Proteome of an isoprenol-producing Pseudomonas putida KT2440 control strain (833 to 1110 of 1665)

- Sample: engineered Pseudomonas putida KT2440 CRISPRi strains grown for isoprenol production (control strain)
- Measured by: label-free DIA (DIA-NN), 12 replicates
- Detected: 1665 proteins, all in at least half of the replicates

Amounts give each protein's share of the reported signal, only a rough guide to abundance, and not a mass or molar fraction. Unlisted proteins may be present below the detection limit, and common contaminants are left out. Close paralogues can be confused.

833. trkA, Potassium uptake protein TrkA [Q88RR4]: 110 ppm
834. cysE, Serine O-acetyltransferase [Q88PL0]: 110 ppm
835. pyrF, Orotidine 5'-phosphate decarboxylase [Q88LW2]: 110 ppm
836. PP_3547, Oxidoreductase, short chain dehydrogenase/reductase family [Q88H18]: 110 ppm
837. thrB, Homoserine kinase [Q88RK8]: 110 ppm
838. copB, Copper resistance protein B [Q88C04]: 110 ppm, seen in 10 of 12
839. lipB, Octanoyltransferase [Q88DM4]: 110 ppm
840. mupP, N-acetylmuramic acid 6-phosphate phosphatase [Q88M11]: 110 ppm, seen in 10 of 12
841. dacB, D-alanyl-D-alanine carboxypeptidase [Q88L37]: 100 ppm
842. algN, Sigma factor algU regulatory protein AlgN [Q88MY9]: 100 ppm
843. PP_4259, Iron-sulfur cluster-binding protein [Q88F40]: 100 ppm, seen in 9 of 12
844. vacJ, VacJ lipoprotein [Q88KX6]: 100 ppm
845. PP_5153, Fumarylacetoacetate hydrolase family protein [Q88CM7]: 100 ppm
846. PP_0127, Thiol:disulfide interchange protein [Q88RK2]: 100 ppm
847. PP_0939, Carbon-nitrogen hydrolase family protein [Q88PB1]: 100 ppm, seen in 11 of 12
848. hemC, Porphobilinogen deaminase [Q88RE5]: 100 ppm, seen in 11 of 12
849. petB, Cytochrome b [Q88N94]: 100 ppm, seen in 11 of 12
850. rsmA, Ribosomal RNA small subunit methyltransferase A [Q88QT6]: 100 ppm
851. PP_2867, Pyridine nucleotide-disulphide oxidoreductase family protein [Q88IY2]: 100 ppm
852. PP_0949, Nucleotide-binding protein PP_0949 [Q88PA1]: 100 ppm
853. hutH, Histidine ammonia-lyase [Q88CZ7]: 100 ppm, seen in 9 of 12
854. sspB, Stringent starvation protein B [Q88N91]: 100 ppm, seen in 11 of 12
855. PP_0847, Ferredoxin, 2Fe-2S [Q88PK3]: 100 ppm, seen in 10 of 12
856. mcpG, Methyl-accepting chemotaxis protein McpG [Q88N45]: 100 ppm
857. PP_3128, Exopolysaccharide biosynthesis/transport protein, putative [Q88I73]: 100 ppm, seen in 11 of 12
858. algB, Alginate biosynthesis transcriptional regulatory protein AlgB [Q88RJ6]: 100 ppm
859. PP_2292, Uncharacterized protein [Q88KJ8]: 100 ppm
860. PP_4911, ABC-type transport auxiliary lipoprotein component domain-containing protein [Q88DB6]: 99 ppm, seen in 10 of 12
861. PP_4981, UPF0312 protein PP_4981 [Q88D47]: 99 ppm, seen in 11 of 12
862. PP_1060, Glutamate synthase, large subunit, putative [Q88NZ3]: 99 ppm
863. PP_4668, Transcriptional regulator, LysR family [Q88E00]: 99 ppm, seen in 10 of 12
864. PP_1392, NAD-binding protein, putative [Q88N24]: 99 ppm
865. PP_0088, Luciferase-like monooxygenase [Q88RP1]: 98 ppm
866. PP_5154, Oxidoreductase, FAD-binding, putative [Q88CM6]: 98 ppm, seen in 10 of 12
867. thiD, Phosphomethylpyrimidine kinase [Q88DP2]: 98 ppm
868. betA, Oxygen-dependent choline dehydrogenase [Q88CW6]: 97 ppm, seen in 11 of 12
869. PP_2932, Amidase family protein [Q88IR7]: 97 ppm, seen in 11 of 12
870. PP_4766, ATP-dependent RNA helicase, DEAD box family [Q88DQ7]: 97 ppm, seen in 11 of 12
871. astE, Succinylglutamate desuccinylase [Q88EI7]: 97 ppm
872. lnt, Apolipoprotein N-acyltransferase [Q88DN4]: 96 ppm, seen in 11 of 12
873. PP_1663, Dehydrogenase [Q88MB1]: 96 ppm
874. PP_0321, L-threonine aldolase [Q88R13]: 96 ppm, seen in 11 of 12
875. tgt, Queuine tRNA-ribosyltransferase [Q88PL7]: 96 ppm, seen in 10 of 12
876. PP_0592, Oxidoreductase, short chain dehydrogenase/reductase family [Q88QA2]: 95 ppm
877. PP_0425, OsmC family protein [Q88QR3]: 95 ppm
878. argA, Amino-acid acetyltransferase [P0A0Z9]: 95 ppm
879. PP_1910, Large ribosomal RNA subunit accumulation protein YceD [Q88LM0]: 95 ppm
880. hflD, High frequency lysogenization protein HflD homolog [Q88FR8]: 94 ppm, seen in 11 of 12
881. PP_1113, Pyridoxal-phosphate dependent enzyme family protein [Q88NU1]: 94 ppm
882. ppc, Phosphoenolpyruvate carboxylase [Q88MR4]: 94 ppm, seen in 11 of 12
883. PP_4704, DUF748 domain-containing protein [Q88DW4]: 94 ppm
884. PP_4642, Cyclic diguanosine monophosphate-binding protein [Q88E26]: 94 ppm
885. atpB, ATP synthase subunit a [Q88BW8]: 93 ppm
886. ureE, Urease accessory protein UreE [Q88J03]: 93 ppm
887. fliN, Flagellar motor switch protein FliN [Q88EU6]: 92 ppm
888. PP_1895, ABC transporter, ATP-binding protein [Q88LN4]: 92 ppm
889. pprA, Alginate biosynthesis protein PprA [Q88RE6]: 92 ppm
890. PP_0382, Carbon-nitrogen hydrolase family protein [Q88QV2]: 92 ppm
891. mnmG, tRNA uridine 5-carboxymethylaminomethyl modification enzyme MnmG [Q88RW8]: 92 ppm
892. glpD, Glycerol-3-phosphate dehydrogenase [Q88NY0]: 91 ppm, seen in 11 of 12
893. PP_2059, UPF0337 protein PP_2059 [Q88L76]: 91 ppm, seen in 11 of 12
894. PP_3157, Inositol monophosphatase family protein [Q88I44]: 91 ppm, seen in 10 of 12
895. PP_2827, Alcohol dehydrogenase, zinc-containing [Q88J22]: 91 ppm, seen in 11 of 12
896. trmB, tRNA (guanine-N(7)-)-methyltransferase [Q88CS7]: 91 ppm
897. PP_0982, Lipopolysaccharide export system permease protein LptF [Q88P71]: 91 ppm, seen in 11 of 12
898. PP_2308, Acyl-CoA thioesterase II, putative [Q88KI2]: 91 ppm, seen in 11 of 12
899. rimO, Ribosomal protein uS12 methylthiotransferase RimO [Q88NL0]: 90 ppm
900. agmR, DNA-binding response regulator AgmR [Q88JI4]: 89 ppm, seen in 10 of 12
901. PP_4310, Hydantoin racemase, putative [Q88EZ0]: 89 ppm, seen in 11 of 12
902. csuC, Type 1 pili usher pathway chaperone CsuC [Q88KC9]: 88 ppm
903. PP_5206, Membrane fusion protein [Q88CH5]: 88 ppm, seen in 11 of 12
904. pilJ, Type IV pili methyl-accepting chemotaxis transducer PilJ [Q88D39]: 88 ppm, seen in 11 of 12
905. PP_1821, Glutathione S-transferase family protein [Q88LV6]: 88 ppm
906. PP_1190, DUF1456 family protein [Q88NL7]: 87 ppm, seen in 11 of 12
907. rsmG, Ribosomal RNA small subunit methyltransferase G [P0A124]: 87 ppm, seen in 10 of 12
908. aapQ, General amino acid ABC transporter, permease protein [Q88NB4]: 87 ppm, seen in 11 of 12
909. PP_1068, Amino acid ABC transporter, ATP-binding protein [Q88NY5]: 87 ppm
910. PP_1111, Synthetase, putative [Q88NU3]: 87 ppm
911. PP_4476, Topoisomerase II [Q88EI6]: 87 ppm
912. dcd, dCTP deaminase [Q88NV4]: 86 ppm, seen in 10 of 12
913. prmB, 50S ribosomal protein L3 glutamine methyltransferase [Q88LV0]: 86 ppm
914. metF, Methylenetetrahydrofolate reductase [Q88D51]: 86 ppm, seen in 11 of 12
915. aroE-1, Shikimate dehydrogenase (NADP(+)) [Q88RQ5]: 86 ppm
916. ydiJ, D-2-hydroxyglutarate dehydrogenase [Q88EH0]: 86 ppm, seen in 11 of 12
917. pta, Phosphate acetyltransferase [Q88PS4]: 86 ppm, seen in 10 of 12
918. PP_1056, Iron-chelator utilization protein, putative [Q88NZ7]: 85 ppm, seen in 9 of 12
919. PP_0725, TPR domain protein [Q88PX3]: 84 ppm, seen in 11 of 12
920. PP_1232, Putative beta-barrel assembly-enhancing protease [Q88NH7]: 84 ppm, seen in 10 of 12
921. PP_3530, S-ureidoglycine aminohydrolase [Q88H35]: 84 ppm
922. algT, RNA polymerase sigma factor [Q88MZ1]: 84 ppm, seen in 11 of 12
923. cheV-3, Chemotaxis protein CheV [Q88ER0]: 84 ppm
924. PP_4760, Alcohol dehydrogenase, zinc-containing [Q88DR3]: 83 ppm, seen in 11 of 12
925. PP_3768, Shikimate 5-dehydrogenase/quinate 5-dehydrogenase family protein [Q88GF6]: 83 ppm
926. pcaR, Pca regulon regulatory protein [Q88N41]: 82 ppm
927. nudE, ADP compound hydrolase [Q88R74]: 82 ppm
928. lptA, Lipopolysaccharide export system protein LptA [Q88P98]: 82 ppm
929. PP_1616, D-isomer specific 2-hydroxyacid dehydrogenase family protein [Q88MF5]: 82 ppm, seen in 11 of 12
930. PP_4515, Transcriptional regulator, MarR family [Q88EF0]: 82 ppm, seen in 10 of 12
931. metW, Methionine biosynthesis protein [Q88CT2]: 81 ppm, seen in 10 of 12
932. PP_3909, Uncharacterized protein [Q88G17]: 81 ppm
933. fadAx, 3-ketoacyl-CoA thiolase [Q88KS4]: 81 ppm, seen in 11 of 12
934. PP_0183, Glutathione S-transferase family protein [Q88RE7]: 81 ppm
935. PP_4268, Nucleoid-associated protein PP_4268 [Q88F31]: 81 ppm, seen in 11 of 12
936. nuoM, NADH dehydrogenase I, M subunit [Q88FG6]: 81 ppm
937. PP_0768, Response regulator/TPR domain protein [Q88PT0]: 80 ppm, seen in 11 of 12
938. cafA, Cytoplasmic axial filament protein [Q88PB3]: 80 ppm, seen in 10 of 12
939. prmA, Ribosomal protein L11 methyltransferase [Q88DK7]: 79 ppm
940. PP_1235, AhpC/TSA family protein [Q88NH4]: 79 ppm
941. dnaX, DNA polymerase III, gamma and tau subunits [Q88F30]: 79 ppm, seen in 11 of 12
942. csrA, Translational regulator CsrA [Q88G93]: 79 ppm
943. PP_0852, Transcriptional regulator, Cro/CI family [Q88PJ8]: 79 ppm
944. PP_3603, Transcriptional regulator, GntR family [Q88GW4]: 78 ppm
945. PP_0640, ATPase AAA-type core domain-containing protein [Q88Q58]: 78 ppm, seen in 11 of 12
946. eutC, Ethanolamine ammonia-lyase small subunit [Q88QF2]: 78 ppm
947. opgH, Glucans biosynthesis glucosyltransferase H [Q88D04]: 78 ppm
948. fruR, Fructose transport system repressor FruR [Q88PQ6]: 78 ppm, seen in 11 of 12
949. PP_4950, Metalloprotease TldD/E C-terminal domain-containing protein [Q88D77]: 78 ppm, seen in 11 of 12
950. PP_2668, ABC efflux transporter, ATP-binding protein [Q88JI1]: 78 ppm, seen in 10 of 12
951. bkdB, 2-oxoisovalerate dehydrogenase, lipoamide acyltransferase component [Q88EQ0]: 76 ppm
952. rpoS, RNA polymerase sigma factor RpoS [Q88ME8]: 76 ppm
953. petC, Ubiquinol--cytochrome c reductase, cytochrome c1 [Q88N93]: 76 ppm, seen in 10 of 12
954. cysA, Sulfate/thiosulfate import ATP-binding protein CysA [Q88CL2]: 76 ppm, seen in 11 of 12
955. orn, Oligoribonuclease [Q88DC5]: 76 ppm, seen in 11 of 12
956. PP_0870, Glycine betaine/carnitine/choline ABC transporter, periplasmic binding protein, putative [Q88PI0]: 75 ppm, seen in 9 of 12
957. cspA-1, Cold shock protein CspA [Q88MP8]: 75 ppm
958. trxC, Thioredoxin 2 [Q88CW1]: 75 ppm
959. argE, Acetylornithine deacetylase [Q88CJ5]: 75 ppm
960. PP_1057, Transcriptional regulator, PadR family [Q88NZ6]: 75 ppm
961. PP_1347, Glutathione S-transferase family protein [Q88N68]: 75 ppm, seen in 11 of 12
962. tsaD, tRNA N6-adenosine threonylcarbamoyltransferase [Q88QU6]: 75 ppm
963. xthA, Exodeoxyribonuclease III [Q88IV9]: 74 ppm, seen in 11 of 12
964. PP_4643, Xanthine/uracil permease family protein [Q88E25]: 74 ppm, seen in 10 of 12
965. smpB, SsrA-binding protein [Q88DT6]: 74 ppm
966. mscL, Large-conductance mechanosensitive channel [Q88E23]: 74 ppm
967. bioD, ATP-dependent dethiobiotin synthetase BioD [Q88QW8]: 74 ppm, seen in 11 of 12
968. PP_0925, Acyl-CoA dehydrogenase [Q88PC5]: 74 ppm, seen in 10 of 12
969. PP_1741, Glycine betaine-binding protein, putative [Q88M34]: 73 ppm, seen in 11 of 12
970. PP_5392, Beta-propeller fold lactonase family protein [Q88BZ1]: 73 ppm, seen in 10 of 12
971. PP_1877, GAF domain protein [Q88LQ2]: 73 ppm, seen in 11 of 12
972. mioC, MioC protein [Q88E40]: 73 ppm, seen in 10 of 12
973. PP_2545, Trans-aconitate methyltransferase, putative [Q88JV2]: 73 ppm, seen in 11 of 12
974. PP_1372, AAA+ ATPase domain-containing protein [Q88N44]: 72 ppm
975. pdxB, Erythronate-4-phosphate dehydrogenase [Q88L20]: 72 ppm
976. PP_0869, Glycine betaine/carnitine/choline ABC transporter, permease protein, putative [Q88PI1]: 72 ppm, seen in 11 of 12
977. prpD, 2-methylcitrate dehydratase [Q88KF2]: 72 ppm
978. pdxH, Pyridoxine/pyridoxamine 5'-phosphate oxidase [Q88NS5]: 71 ppm, seen in 10 of 12
979. PP_4633, SMc04008-like domain-containing protein [Q88E35]: 71 ppm, seen in 9 of 12
980. xdhA, Xanthine dehydrogenase, XdhA subunit [Q88F21]: 71 ppm, seen in 11 of 12
981. cyaY, Iron-sulfur cluster assembly protein CyaY [Q88CF6]: 71 ppm, seen in 11 of 12
982. gad, Guanine aminohydrolase [Q88F18]: 71 ppm, seen in 10 of 12
983. bioA, Adenosylmethionine-8-amino-7-oxononanoate aminotransferase [Q88D44]: 71 ppm, seen in 11 of 12
984. algP, Alginate regulatory protein AlgP [Q88RD8]: 70 ppm
985. rnt, Ribonuclease T [Q88NW8]: 70 ppm
986. cysM, Cysteine synthase [Q88MC0]: 70 ppm, seen in 10 of 12
987. PP_2422, Alkyl hydroperoxide reductase AhpD [Q88K69]: 69 ppm, seen in 8 of 12
988. PP_2792, DUF6285 domain-containing protein [Q88J57]: 69 ppm
989. hisI, Phosphoribosyl-AMP cyclohydrolase [Q88D15]: 69 ppm, seen in 11 of 12
990. nhaP2, K(+)/H(+) antiporter NhaP2 [Q88CW4]: 69 ppm
991. PP_2164, PilZ domain-containing protein [Q88KX5]: 69 ppm, seen in 11 of 12
992. dapE, Succinyl-diaminopimelate desuccinylase [Q88MP5]: 68 ppm
993. PP_4720, RNA binding protein [Q88DU9]: 68 ppm
994. rnd, Ribonuclease D [Q88E75]: 68 ppm
995. nasA, Nitrate transporter [Q88L43]: 68 ppm, seen in 11 of 12
996. rhlB, ATP-dependent RNA helicase RhlB [Q88NB7]: 68 ppm, seen in 11 of 12
997. msrA, Peptide methionine sulfoxide reductase MsrA [Q88QZ8]: 68 ppm, seen in 10 of 12
998. PP_3120, Oxidoreductase, aldo/keto reductase family [Q88I81]: 67 ppm, seen in 11 of 12
999. PP_0428, HIT family protein [Q88QR0]: 67 ppm, seen in 11 of 12
1000. PP_1066, Sigma-54 dependent response regulator [Q88NY7]: 67 ppm, seen in 8 of 12
1001. mcpQ, Methyl-accepting chemotaxis protein McpQ [Q88D09]: 67 ppm
1002. ribF, Riboflavin biosynthesis protein [Q88Q93]: 67 ppm
1003. hisF, Imidazole glycerol phosphate synthase subunit HisF [Q88R41]: 67 ppm, seen in 11 of 12
1004. PP_1302, GTP cyclohydrolase 1 type 2 homolog [Q88NB0]: 66 ppm, seen in 10 of 12
1005. sspA, Stringent starvation protein A [Q88N92]: 66 ppm, seen in 11 of 12
1006. prfA, Peptide chain release factor 1 [Q88PW5]: 66 ppm, seen in 11 of 12
1007. PP_1695, Sodium-solute symporter/sensory box histidine kinase/response regulator, putative [Q88M79]: 65 ppm, seen in 11 of 12
1008. PP_5332, Putative glucose-6-phosphate 1-epimerase [Q88C51]: 65 ppm, seen in 9 of 12
1009. PP_3585, RND transporter, membrane fusion protein [Q88GY1]: 65 ppm, seen in 10 of 12
1010. nadB, L-aspartate oxidase [Q88MZ2]: 65 ppm, seen in 11 of 12
1011. PP_2277, Uncharacterized protein [Q88KL3]: 65 ppm, seen in 11 of 12
1012. glxR, 2-hydroxy-3-oxopropionate reductase [Q88F01]: 65 ppm, seen in 8 of 12
1013. dapF, Diaminopimelate epimerase [Q88CF3]: 65 ppm
1014. metN1, Methionine import ATP-binding protein MetN 1 [Q88RL5]: 65 ppm
1015. PP_0215, Response regulator [Q88RB8]: 65 ppm, seen in 11 of 12
1016. pepP, Aminopeptidase P II [Q88CI1]: 65 ppm, seen in 11 of 12
1017. pqqE, PqqA peptide cyclase [Q88QV8]: 65 ppm, seen in 10 of 12
1018. eutB, Ethanolamine ammonia-lyase, heavy subunit [Q88QF1]: 65 ppm
1019. PP_2182, ProQ/FinO domain-containing protein [Q88KV7]: 64 ppm
1020. flhF, Flagellar biosynthetic protein FlhF [Q88EV9]: 64 ppm
1021. PP_5112, Zinc protease, putative [Q88CR8]: 64 ppm, seen in 11 of 12
1022. PP_2337, Aconitate isomerase [Q88KF3]: 64 ppm
1023. PP_5039, DUF924 domain-containing protein [Q88CZ0]: 64 ppm, seen in 11 of 12
1024. ribD, Riboflavin biosynthesis protein RibD [Q88QH9]: 64 ppm, seen in 11 of 12
1025. PP_2488, Succinic-semialdehyde dehydrogenase, putative [Q88K05]: 63 ppm, seen in 9 of 12
1026. gcvT, Aminomethyltransferase [Q88CI7]: 63 ppm, seen in 9 of 12
1027. panC, Pantothenate synthetase [Q88DW8]: 63 ppm, seen in 9 of 12
1028. PP_0500, dTDP-4-rhamnose reductase-related protein [Q88QJ2]: 63 ppm
1029. PP_4563, S1 motif domain-containing protein [Q88EA3]: 63 ppm, seen in 11 of 12
1030. apeB, Probable M18 family aminopeptidase 2 [Q88M44]: 63 ppm, seen in 11 of 12
1031. PP_3706, ATP-grasp fold RimK-type domain-containing protein [Q88GL5]: 63 ppm
1032. rnc, Ribonuclease 3 [Q88MY5]: 63 ppm, seen in 11 of 12
1033. nfuA, Fe/S biogenesis protein NfuA [Q88KB2]: 63 ppm, seen in 11 of 12
1034. PP_0196, ABC transporter, ATP-binding protein, putative [Q88RD6]: 63 ppm, seen in 11 of 12
1035. fruA, Phosphotransferase system, fructose-specific IIBC component [Q88PQ3]: 62 ppm
1036. PP_5353, Tim44-like domain-containing protein [Q88C30]: 61 ppm, seen in 11 of 12
1037. braG, Branched-chain amino acid ABC transporter, ATP-binding protein [Q88NR8]: 61 ppm, seen in 9 of 12
1038. PP_0747, Hypoxanthine phosphoribosyltransferase, putative [Q88PV1]: 61 ppm, seen in 10 of 12
1039. PP_0120, Zinc ABC transporter, periplasmic zinc-binding protein ZnuA, putative [Q88RK9]: 60 ppm, seen in 7 of 12
1040. PP_1348, MutT/nudix family protein/thiamine-phosphate pyrophosphorylase, putative [Q88N67]: 60 ppm, seen in 10 of 12
1041. PP_5378, Cytochrome c family protein [Q88C05]: 60 ppm, seen in 11 of 12
1042. cspD, Cold-shock protein CspD [Q88FS3]: 60 ppm, seen in 11 of 12
1043. PP_0052, Metallo-beta-lactamase family protein [Q88RS7]: 60 ppm, seen in 10 of 12
1044. PP_3761, Sensor histidine kinase/response regulator [Q88GG3]: 59 ppm, seen in 10 of 12
1045. dnaE, DNA-directed DNA polymerase [Q88MG5]: 59 ppm
1046. PP_1078, ABC transporter, ATP-binding protein, putative [Q88NX5]: 59 ppm, seen in 10 of 12
1047. PP_4345, Transcriptional regulator, GntR family [Q88EV7]: 59 ppm, seen in 11 of 12
1048. PP_1400, Dicarboxylate MFS transporter [Q88N16]: 59 ppm, seen in 11 of 12
1049. PP_3406, Acetyltransferase, GNAT family [Q88HF3]: 59 ppm, seen in 11 of 12
1050. PP_0111, Sco1/SenC family protein [Q88RL8]: 59 ppm, seen in 11 of 12
1051. PP_3127, Exopolysaccharide transport protein, putative [Q88I74]: 59 ppm
1052. PP_2052, Hydrolase, haloacid dehalogenase-like family [Q88L83]: 59 ppm
1053. PP_0544, Ethanolamine transporter [Q88QF0]: 58 ppm
1054. PP_4277, Transcriptional regulator, GntR family [Q88F22]: 58 ppm
1055. PP_0182, Uncharacterized protein [Q88RE8]: 58 ppm
1056. PP_1866, Phospho-2-dehydro-3-deoxyheptonate aldolase, class II [Q88LR3]: 58 ppm, seen in 11 of 12
1057. thyA, Thymidylate synthase [Q88CN9]: 57 ppm, seen in 9 of 12
1058. PP_3491, Enoly-coenzyme A hydratase/isomerase family protein [Q88H70]: 57 ppm, seen in 9 of 12
1059. PP_0296, Glycine betaine/L-proline ABC transporter, periplasmic binding protein [Q88R38]: 57 ppm, seen in 11 of 12
1060. ftsI, Penicillin-binding protein 3 [Q88N82]: 57 ppm, seen in 9 of 12
1061. ptsN, Phosphotransferase system, nitrogen regulatory IIA protein [Q88PA0]: 57 ppm, seen in 11 of 12
1062. ubiF, 2-octaprenyl-3-methyl-6-methoxy-1,4-benzoquinol hydroxylase [Q88CI4]: 56 ppm, seen in 9 of 12
1063. thiO, Glycine oxidase [Q88Q83]: 56 ppm, seen in 9 of 12
1064. sbcC, Exonuclease SbcC [Q88LB1]: 56 ppm
1065. engB, Probable GTP-binding protein EngB [Q88RK5]: 56 ppm, seen in 9 of 12
1066. fkpB, Peptidyl-prolyl cis-trans isomerase [Q88Q90]: 56 ppm, seen in 10 of 12
1067. PP_3754, Beta-ketothiolase [Q88GH0]: 56 ppm, seen in 10 of 12
1068. PP_1894, Glutathione S-transferase family protein [Q88LN5]: 55 ppm, seen in 11 of 12
1069. PP_4636, Beta-ketothiolase [Q88E32]: 55 ppm, seen in 11 of 12
1070. murG, UDP-N-acetylglucosamine--N-acetylmuramyl-(pentapeptide) pyrophosphoryl-undecaprenol N-acetylglucosamine transferase [Q88N76]: 55 ppm
1071. rimP, Ribosome maturation factor RimP [Q88DV5]: 55 ppm, seen in 11 of 12
1072. PP_2081, Putative phosphoenolpyruvate synthase regulatory protein [Q88L54]: 55 ppm, seen in 11 of 12
1073. ttcA, tRNA-cytidine(32) 2-sulfurtransferase [Q88MD2]: 55 ppm, seen in 9 of 12
1074. PP_1779, Lipopolysaccharide ABC export system, ATP-binding protein [Q88LZ7]: 55 ppm, seen in 10 of 12
1075. PP_3806, Hydrolase, isochorismatase family [Q88GB8]: 54 ppm
1076. PP_3527, Transcriptional regulator, TetR family [Q88H38]: 54 ppm, seen in 9 of 12
1077. ccoN-2, Cytochrome c oxidase, cbb3-type, subunit I [Q88F44]: 54 ppm, seen in 11 of 12
1078. PP_4286, Polysaccharide deacetylase family protein [Q88F13]: 54 ppm, seen in 11 of 12
1079. aer-1, Aerotaxis receptor Aer-1 [Q88KN3]: 54 ppm, seen in 11 of 12
1080. copA, Copper resistance protein A [Q88C03]: 53 ppm
1081. PP_1992, Semialdehyde dehydrogenase family protein [Q88LE2]: 53 ppm, seen in 10 of 12
1082. ribA, GTP cyclohydrolase-2 [Q88QH1]: 53 ppm, seen in 11 of 12
1083. PP_3404, AB hydrolase-1 domain-containing protein [Q88HF5]: 53 ppm, seen in 11 of 12
1084. PP_1014, Aldose-ketose isomerase [Q88P39]: 53 ppm, seen in 11 of 12
1085. ubiG, Ubiquinone biosynthesis O-methyltransferase [Q88M10]: 53 ppm, seen in 10 of 12
1086. PP_2462, Lipoprotein [Q88K30]: 53 ppm, seen in 11 of 12
1087. queF, NADPH-dependent 7-cyano-7-deazaguanine reductase [Q88KX9]: 52 ppm, seen in 10 of 12
1088. psd, Phosphatidylserine decarboxylase proenzyme [Q88DB9]: 52 ppm, seen in 10 of 12
1089. chev-2, Chemotaxis protein CheV [Q88L09]: 52 ppm, seen in 9 of 12
1090. PP_2223, Uncharacterized protein [Q88KR7]: 51 ppm
1091. PP_2220, C4-type zinc finger protein, DksA/TraR family [Q88KS0]: 51 ppm, seen in 9 of 12
1092. PP_0956, Phosphatase, YrbI family [Q88P96]: 51 ppm, seen in 11 of 12
1093. flgK, Flagellar hook-associated protein FlgK [Q88ES2]: 51 ppm, seen in 10 of 12
1094. PP_4483, Basic amino acid ABC transporter, ATP-binding protein [Q88EI0]: 51 ppm, seen in 11 of 12
1095. PP_2119, ABC efflux transporter, permease/ATP-binding protein, putative [Q88L18]: 50 ppm, seen in 8 of 12
1096. PP_4260, FixH family protein [Q88F39]: 50 ppm, seen in 10 of 12
1097. PP_3691, DNA helicase-related protein [Q88GN0]: 50 ppm, seen in 11 of 12
1098. PP_4554, Activator of Hsp90 ATPase homologue 1/2-like C-terminal domain-containing protein [Q88EB2]: 50 ppm, seen in 10 of 12
1099. PP_0790, Inner membrane protein AmpE [Q88PQ8]: 50 ppm, seen in 11 of 12
1100. csdA, Probable cysteine desulfurase [Q9Z408]: 50 ppm, seen in 8 of 12
1101. PP_1503, DUF4398 domain-containing protein [Q88MR6]: 50 ppm
1102. bkdA1, 2-oxoisovalerate dehydrogenase, alpha subunit [Q88EQ2]: 49 ppm, seen in 10 of 12
1103. algW, HtrA-like protease AlgW [Q88NB1]: 49 ppm, seen in 11 of 12
1104. PP_2006, Protein OrfX2/OrfX3/P47 domain-containing protein [Q88LC9]: 49 ppm
1105. PP_3997, Glycosyl transferase, putative [Q88FT5]: 49 ppm, seen in 9 of 12
1106. PP_4846, Phosphinothricin N-acetyltransferase, putative [Q88DH9]: 49 ppm, seen in 7 of 12
1107. PP_0002, Uncharacterized protein PP_0002 [P0A149]: 49 ppm, seen in 10 of 12
1108. PP_0581, 3-oxoacyl-(Acyl-carrier-protein) reductase [Q88QB3]: 49 ppm, seen in 10 of 12
1109. PP_2355, Response regulator [Q88KD5]: 49 ppm, seen in 11 of 12
1110. PP_2129, MOSC domain-containing protein [Q88L08]: 49 ppm, seen in 9 of 12